== ST 29:1;O ==

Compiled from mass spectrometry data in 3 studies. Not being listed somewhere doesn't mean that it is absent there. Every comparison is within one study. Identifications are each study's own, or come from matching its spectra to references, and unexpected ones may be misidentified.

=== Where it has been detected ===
  latex (Hevea brasiliensis)  1 study
  latex (Hevea guianensis)  1 study
  latex (Hevea pauciflora)  1 study
  latex (Hevea spruceana)  1 study
  intestinal lumen (Homo sapiens)  1 study
  stool (Homo sapiens)  1 study
  blood plasma (Rattus norvegicus)  1 study

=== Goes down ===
  high-fat diet vs low-fat control diet, before meal — blood plasma of rats fed a high-fat diet vs blood plasma of rats fed a low-fat control diet — 2.2x (n=10)
  high-fat diet vs low-fat control diet, after meal — blood plasma of rats fed a high-fat diet vs blood plasma of rats fed a low-fat control diet — 1.9x (n=10)